# IGKV6D-21 Immunoglobulin kappa variable 6D-21, Homo sapiens

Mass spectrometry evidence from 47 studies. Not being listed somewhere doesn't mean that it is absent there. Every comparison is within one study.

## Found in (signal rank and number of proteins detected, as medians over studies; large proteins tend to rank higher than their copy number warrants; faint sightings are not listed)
bronchoalveolar lavage fluid (Homo sapiens with Severe acute respiratory syndrome coronavirus 2)  no. 190 of 720 (1 study)
tear fluid  no. 420 of 2400 (3 studies, 400 to 1100)
blood plasma  no. 230 of 440 (15 studies, middle half 170 to 240)
blood serum  no. 240 of 440 (9 studies, middle half 240 to 270)
aqueous humor  no. 480 of 1400 (2 studies, 430 to 530)
bronchoalveolar lavage fluid  no. 400 of 910 (2 studies, 400 to 410)
wound fluid  no. 430 of 750 (1 study)
sonicate fluid  no. 610 of 1000 (1 study)
urine  no. 1200 of 2400 (2 studies, 640 to 1700)
cerebrospinal fluid  no. 960 of 1600 (3 studies, 340 to 980)
liver  no. 2600 of 6600 (2 studies, 1700 to 3500)
femoral artery  no. 2200 of 3600 (1 study)
skin  no. 2600 of 4400 (2 studies, 1700 to 3600)

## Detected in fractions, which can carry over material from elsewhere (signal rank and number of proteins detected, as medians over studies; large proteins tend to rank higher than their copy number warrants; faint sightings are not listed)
urine, extracellular vesicles  no. 390 of 2800 (2 studies, 61 to 730)

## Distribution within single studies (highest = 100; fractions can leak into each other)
fractions of blood plasma: whole 100, extracellular vesicles 76

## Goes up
tissue-engineered human veins | reconditioning with whole blood vs decellularized | 5.1-fold (n=15)

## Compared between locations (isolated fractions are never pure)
Homo sapiens ascites | EV-rich SEC fraction vs bulk protein SEC fraction | 14-fold lower (n=12)